## RuvB-like helicase (APZ42_031872), Daphnia magna

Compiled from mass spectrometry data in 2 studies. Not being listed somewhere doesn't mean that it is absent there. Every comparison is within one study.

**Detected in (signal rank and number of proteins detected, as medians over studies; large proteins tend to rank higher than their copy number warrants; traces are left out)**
* whole organism: #1000 of 2300 (1 study)
* whole body: #1500 of 4400 (1 study)
* gut: #1700 of 5000 (1 study)